Title: I79_004417 (Cytochrome c, somatic) in Cricetulus griseus [G3H2K2]

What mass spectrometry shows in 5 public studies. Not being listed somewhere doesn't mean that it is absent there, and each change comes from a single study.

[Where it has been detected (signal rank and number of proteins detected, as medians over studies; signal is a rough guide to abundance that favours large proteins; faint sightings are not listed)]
CHO-K1GS cells: rank 270 of 4700 (1 study)
CHO-K1 cells: rank 520 of 4200 (2 studies, 430 to 610)

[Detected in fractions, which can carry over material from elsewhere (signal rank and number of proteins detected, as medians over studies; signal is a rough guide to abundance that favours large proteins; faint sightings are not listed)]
CHO cells, culture medium: rank 84 of 1400 (1 study)
CHO cells, subcellular fractions pooled: rank 250 of 4600 (1 study)